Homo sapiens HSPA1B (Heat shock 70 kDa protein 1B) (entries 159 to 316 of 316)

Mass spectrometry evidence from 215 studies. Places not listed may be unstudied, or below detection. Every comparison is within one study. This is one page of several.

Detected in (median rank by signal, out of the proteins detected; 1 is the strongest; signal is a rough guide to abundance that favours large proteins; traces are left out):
T2 cells	no. 400 of 4700 (1 study)
synovial fibroblasts	no. 210 of 1300 (2 studies, 160 to 260)
giant cell tumor of bone cells	no. 520 of 7000 (1 study)
vertebral bone	no. 120 of 360 (1 study)
myotubes	no. 440 of 4800 (1 study)
1BR3-hTERT cells	no. 550 of 7400 (1 study)
naive pluripotent stem cells	no. 430 of 4300 (1 study)
cortical organoids	no. 440 of 4100 (2 studies, 130 to 750)
THP-1 macrophages	no. 500 of 4800 (4 studies, 390 to 680)
U1 cells (Homo sapiens with Human immunodeficiency virus 1)	no. 590 of 6400 (1 study)
lung microvascular endothelial cells	no. 520 of 4600 (1 study)
pancreatic stroma	no. 360 of 2000 (1 study)
U937 cells	no. 700 of 6800 (2 studies, 360 to 1000)
bone marrow mesenchymal stem cells	no. 660 of 5500 (2 studies, 210 to 1100)
tumor-associated macrophages	no. 630 of 4700 (2 studies, 140 to 1100)
osteoblasts	no. 1100 of 7100 (1 study)
OSU-CLL cells	no. 430 of 840 (1 study)
CHME3 cells	no. 2400 of 3800 (1 study)

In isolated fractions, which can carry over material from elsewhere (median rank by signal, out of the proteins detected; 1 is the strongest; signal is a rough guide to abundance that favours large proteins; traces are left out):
HEK293F cells, cytoplasm	no. 1 of 5700 (1 study)
Expi293F cells, extracellular vesicles	no. 1 of 2900 (1 study)
HEK293 cells, culture medium	no. 2 of 2500 (1 study)
HEK293F cells, nucleus	no. 7 of 5100 (1 study)
HEK293 cells, chromatin	no. 28 of 4500 (1 study)
H3255 cells, culture medium	no. 15 of 840 (1 study)
fetal cortex cerebroids, soluble ECM fraction	no. 29 of 2800 (1 study)
fetal cortex cerebroids, cellular CHAPS-soluble fraction	no. 34 of 2700 (1 study)
BxPC-3 cells, extracellular vesicles (Homo sapiens with Rattus norvegicus)	no. 24 of 960 (1 study)
K562 cells, NP-40-soluble fraction	no. 59 of 5400 (1 study)
LNCaP cells, extracellular vesicles	no. 52 of 3800 (1 study)
PC-3 cells, extracellular vesicles	no. 54 of 3600 (1 study)
JEG-3 cells, extracellular vesicles (Homo sapiens with Zika virus)	no. 38 of 1600 (1 study)
BxPC-3 cells, extracellular vesicles	no. 24 of 650 (1 study)
fibroblasts, cytosol (Homo sapiens with Murine respirovirus)	no. 73 of 5900 (1 study)
fibroblasts, cytosol	no. 76 of 6100 (1 study)
786-O cells, extracellular vesicles	no. 26 of 690 (1 study)
NB-19 cells, culture medium	no. 28 of 750 (1 study)
H1975 cells, culture medium	no. 40 of 1200 (1 study)
white matter, extracellular vesicles	no. 75 of 3500 (1 study)
JEG-3 cells, extracellular vesicles	no. 52 of 1600 (1 study)
H1703 cells, culture medium	no. 43 of 1100 (1 study)
Kelly cells, culture medium	no. 35 of 690 (1 study)
lung cancer cell lines, culture medium	no. 86 of 4100 (1 study)
glomerulus, cellular fraction	no. 65 of 2300 (1 study)
HCC4011 cells, culture medium	no. 45 of 850 (1 study)
H1650 cells, culture medium	no. 45 of 730 (1 study)
A549 cells, culture medium	no. 68 of 1400 (1 study)
fibroblasts, virions (human cytomegalovirus with Homo sapiens)	no. 37 of 400 (1 study)
retina, lysis buffer extract	no. 120 of 4400 (1 study)
H522 cells, culture medium	no. 69 of 1300 (1 study)
fetal cortex cerebroids, insoluble extracellular matrix fraction	no. 100 of 2500 (1 study)
A549 cells, cytosol	no. 32 of 240 (1 study)
colorectal cancer cell lines, culture medium	no. 130 of 4100 (1 study)
A549 cells, cytosol (Homo sapiens with Influenza A virus)	no. 33 of 240 (1 study)
kidney tubulointerstitium, cellular fraction	no. 95 of 2000 (1 study)
KU812 cells, RNA-binding proteome	no. 81 of 1400 (1 study)
H69AR cells, membranes	no. 65 of 830 (1 study)
kidney organoids, cellular fraction	no. 150 of 4100 (1 study)
pancreatic cancer cell lines, culture medium	no. 160 of 4100 (1 study)
kidney tubulointerstitium, extracellular matrix-enriched fraction	no. 100 of 1500 (1 study)
breast cancer bone metastatic cells, Dact1 condensates	no. 92 of 1100 (1 study)
retina, RIPA buffer extract	no. 190 of 4600 (1 study)
neutrophils, neutrophil extracellular traps	no. 72 of 640 (1 study)
Huh7 cells, cytoplasm	no. 230 of 5700 (1 study)
Ewing sarcoma xenograft tumors, plasma membrane (Homo sapiens with Mus musculus)	no. 140 of 1800 (1 study)
HCC4006 cells, culture medium	no. 93 of 850 (1 study)
cancer-associated fibroblasts, culture medium	no. 200 of 4100 (1 study)
SW1573 cells, culture medium	no. 100 of 970 (1 study)
HUVEC, extracellular vesicles (Homo sapiens with Zika virus)	no. 86 of 660 (1 study)
kidney organoids, extracellular matrix	no. 210 of 3500 (1 study)
glomerulus, extracellular matrix-enriched fraction	no. 120 of 1100 (1 study)
appendix, lysosome-enriched fraction	no. 170 of 2100 (1 study)
MRC-5 cells, membranes	no. 110 of 870 (1 study)
monocyte-derived macrophages, cell surface	no. 130 of 890 (1 study)
H2228 cells, culture medium	no. 160 of 1300 (1 study)
PC-3 cells, membranes	no. 300 of 4600 (1 study)
MRC-5 cells, extracellular vesicles	no. 130 of 830 (1 study)
glioma cells, extracellular vesicles	no. 140 of 980 (1 study)
HEK293T cells, mitochondria	no. 270 of 2900 (1 study)
dental pulp stem cells, culture medium	no. 250 of 2300 (1 study)
HAP1 cells, nucleus	no. 260 of 2400 (1 study)
HEK293T cells, mitoribosomes	no. 140 of 580 (1 study)
HF-TERT fibroblasts, cell surface (Homo sapiens with human cytomegalovirus)	no. 250 of 1700 (1 study)
J82 cells, extracellular matrix	no. 130 of 430 (1 study)
RPE1 cells, chromatin	no. 430 of 4600 (1 study)
hippocampus, lysis buffer extract	no. 420 of 4300 (1 study)
lung, soluble fraction	no. 310 of 2300 (1 study)
plasma cells, cell surface	no. 400 of 3500 (1 study)
HaCaT cells, cell surface	no. 220 of 1100 (1 study)
stem cells from human exfoliated deciduous teeth, culture medium	no. 330 of 2100 (1 study)
fibroblasts, nucleus (Homo sapiens with Murine respirovirus)	no. 610 of 6600 (1 study)
prefrontal cortex, extracellular vesicles	no. 220 of 820 (1 study)
fibroblasts, nucleus	no. 610 of 6600 (1 study)
middle frontal gyrus, membranes	no. 330 of 1700 (1 study)
3D bone model, culture medium	no. 390 of 2300 (1 study)
fibroblasts, organelles (Homo sapiens with Murine respirovirus)	no. 700 of 6700 (1 study)
cingulate gyrus, sarkosyl-insoluble fraction	no. 300 of 1100 (1 study)
bone marrow mesenchymal stromal cells, culture medium	no. 400 of 1900 (1 study)
RPE1 cells, DNA-protein cross-links	no. 470 of 2200 (1 study)
lung, insoluble fraction	no. 380 of 1400 (1 study)
fibroblasts, organelles	no. 830 of 6700 (1 study)
lung, extracellular vesicles	no. 470 of 1800 (1 study)
PLB-985 cells, extracellular vesicles (Homo sapiens with Aspergillus fumigatus)	no. 440 of 1500 (1 study)
PLB-985 cells, extracellular vesicles	no. 450 of 1500 (1 study)
hippocampus, RIPA buffer extract	no. 750 of 4200 (1 study)
breast fibroblasts, extracellular vesicles	no. 510 of 1900 (1 study)
Huh7 cells, nucleus	no. 790 of 4200 (1 study)

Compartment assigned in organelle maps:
cytosol	Flp-In 293 cells, SGBS adipocytes, SGBS preadipocytes, THP-1 cells, HaCaT cells, CFBE41o- cells

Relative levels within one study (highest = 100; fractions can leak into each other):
CCRF-HSB-2 cells 100, RPMI-8402 cells 95, TALL-104 cells 82, SEM cells 73, down to KARPAS-45 cells 18

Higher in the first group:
human A549 lung carcinoma cells (lysate) | actinomycin D + nutlin-3a vs untreated | 1.7x (n=3)
blood plasma fractions of elderly patients after depletion of abundant proteins | activated platelet-rich plasma vs platelet-poor plasma | 8.7x (n=32)
human Calu-3 cells | SARS-CoV-2 infection (24 h) vs mock | 1.7x (n=3)
cerebrospinal fluid from human patients | subarachnoid hemorrhage vs control | 1.6x (n=4)
human neocortex-derived neuroepithelial stem cell cultures | 60 days of differentiation vs undifferentiated stem cells | 1.6x (n=3)
human neocortex-derived neuroepithelial stem cell cultures | 90 days of differentiation vs undifferentiated stem cells | 1.6x (n=3)
microdissected parenchymal regions of pancreas from pancreatic ductal adenocarcinoma patients | neoplastic parenchyma vs histologically healthy acinar parenchyma | 1.8x (n=9)
human HCT116 cells with auxin-inducible degron-tagged UPF1 | auxin-induced UPF1 depletion (12 h) vs DMSO | 1.5x (n=3)
human HCT116 cells with auxin-inducible degron-tagged UPF1 | auxin-induced UPF1 depletion (15 h) vs DMSO | 1.7x (n=5)
human HCT116 cells with auxin-inducible degron-tagged UPF1 | auxin-induced UPF1 depletion (18 h) vs DMSO | 1.6x (n=5)
human HCT116 cells with auxin-inducible degron-tagged UPF1 | auxin-induced UPF1 depletion (24 h) vs DMSO | 1.8x (n=4)
human HFFF-TERT fibroblasts | vaccinia virus 18 h vs 18 h mock | 1.5x (n=3)
human HT-1080 fibrosarcoma cells | elesclomol with CuCl2 vs vehicle (DMSO) | 46x (n=3)
human HT-1080 fibrosarcoma cells | RSL3 vs vehicle (DMSO) | 2.3x (n=3)
human hiPSC-derived Ngn2-induced neurons vs human hiPSCs | Ngn2-induced neurons (18 days) vs hiPSCs | 2.7x (n=2)
H9 human embryonic stem cells differentiating into induced neurons by NGN2 induction | day 1 vs day 0 of neuronal differentiation | 2.2x (n=2)
H9 human embryonic stem cells differentiating into induced neurons by NGN2 induction | day 2 vs day 0 of neuronal differentiation | 2.4x (n=2)
H9 human embryonic stem cells differentiating into induced neurons by NGN2 induction | day 4 vs day 0 of neuronal differentiation | 1.6x (n=2)
H9 human embryonic stem cells differentiating into induced neurons by NGN2 induction | day 6 vs day 0 of neuronal differentiation | 1.5x (n=2); this study has 3 more such comparisons
human K029A melanoma cells | chronic BRAF-inhibitor resistant vs parental, both DMSO-treated | 1.4x (n=3)
primary human myotubes differentiated in culture from skeletal muscle myoblasts in serum-free medium | day 10 vs day 1 of differentiation, without IGF1 | 1.7x (n=4)
iPSC-derived neural stem cells from human donors | 3D neurosphere culture vs 2D monolayer culture | 1.5x (n=5)
neutrophil extracellular traps released by human blood neutrophils | PAR2 agonist AC 264613 (100 µM, 3 h) vs untreated | 4.8x (n=3)
human SK-MEL-28 melanoma cells | imidazo-pyrazole 3e (72 h) vs DMSO (72 h) | 1.7x (n=2)

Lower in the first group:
human MDA-MB-231 breast cancer cells | palbociclib (7 days) vs DMSO, in serum-containing medium | 1.6x (n=2)
human MDA-MB-231 breast cancer cells | palbociclib (7 days) vs DMSO, serum-free medium for the last 24 h | 1.5x (n=3)
full-thickness skin biopsies from leg wounds of healthy older adults | 2 days after wounding vs 1 day after wounding | 1.4x (n=14)
full-thickness skin biopsies from leg wounds of healthy older adults | 7 days after wounding vs 1 day after wounding | 1.7x (n=14)
human U937 promonocytic cells | DON vs untreated | 1.3x (n=3)

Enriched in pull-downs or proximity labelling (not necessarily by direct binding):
streptavidin pull-downs from human 293T cells expressing TurboID | TurboID-FOXL1 pull-down vs TurboID alone | 2.8x (n=3)
pull-downs from human HEK293T cells | SAD P protein wild-type pull-down vs negative control pull-down | 6.1x (n=3)
pull-downs from human HEK293T cells | SAD P protein S179P mutant pull-down vs negative control pull-down | 12x (n=3)
human L3.6pl pancreatic cancer cells | 3D spheroids (tumor-initiating cell enriched) vs 2D culture | 1.6x (n=2)
human L3.6sl pancreatic cancer cells | 3D spheroids (tumor-initiating cell enriched) vs 2D culture | 1.4x (n=2)
streptavidin pull-downs from patient-derived glioblastoma culture U3047MG | endocytosed biotinylated capture vs control capture, hypoxia | 5.1x (n=3)
anti-GFP pull-downs from human hTERT-RPE1 WDR34-knockout cells stably expressing GFP-tagged proteins | GFP-WDR34 full-length pull-down vs GFP alone | 3.4x (n=2)
GFP-Trap pull-downs from human RPE1 WDR34 knockout cells stably expressing GFP-tagged proteins | GFP-WDR34 wild type pull-down vs GFP alone | 2.5x (n=2)

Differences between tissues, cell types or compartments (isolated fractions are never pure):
Homo sapiens CD4+ T cells | nucleus vs cytosol, resting cells | 1.8x lower (n=3)
Homo sapiens CD4+ T cells | membrane/organelle fraction vs cytosol, resting cells | 1.5x lower (n=3)
Homo sapiens | subacromial bursa vs supraspinatus tendon | 1.6x higher (n=7)
human SW480 colorectal cancer cells | small extracellular vesicles vs cell lysate | 2x higher (n=3)
human SW480 colorectal cancer cells | large extracellular vesicles vs cell lysate | 1.8x higher (n=3)
Homo sapiens white matter | purified myelin vs white matter homogenate | 3x lower (n=2)

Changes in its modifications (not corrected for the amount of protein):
K108 ubiquitination (diGly remnant on lysine) (P0DMV9): human SH-SY5Y cells | CCNF knockout vs wild type | 2.2x higher (n=4)
K526 ubiquitination (diGly remnant on lysine) (P0DMV9): human SH-SY5Y cells | CCNF knockout vs wild type | 1.9x higher (n=4)
K77 ubiquitination (GlyGly on lysine) (P0DMV9): human HepG2 cells stably transduced with lentivirus | serpinc1 overexpression vs control lentivirus | 1.8x higher (n=3)
S633 phosphorylation (P0DMV9): human PANC-1 pancreatic carcinoma cells | vvDD-IL2 vaccinia virus infection vs mock | 1.4x higher (n=4)
T419 phosphorylation (P0DMV9): human BL-2 Burkitt lymphoma cells | 30 min anti-IgM stimulation vs unstimulated, both with DMSO solvent | 2x higher (n=2)
T636 phosphorylation (P0DMV9): human RPE-1 retinal pigment epithelial cells | DYRK1A(WT)-SFB overexpression vs parental | 2.9x higher (n=4)
T636 phosphorylation (P0DMV9): human RPE-1 retinal pigment epithelial cells | kinase-dead DYRK1A(K188R)-SFB vs wild-type DYRK1A-SFB overexpression | 2.7x lower (n=4)